**NUP210 (Nucleoporin 210), Bos taurus**

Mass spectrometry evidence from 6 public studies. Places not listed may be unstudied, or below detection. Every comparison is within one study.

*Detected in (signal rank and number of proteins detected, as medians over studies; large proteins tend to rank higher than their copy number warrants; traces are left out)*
peripheral blood lymphocytes; #470 of 1900 (1 study)
sperm; #890 of 2500 (1 study)
anterior pituitary; #1700 of 3800 (1 study)
kidney; #2200 of 5200 (1 study)
testis; #2300 of 4400 (1 study)
arcuate nucleus; #2500 of 4300 (1 study)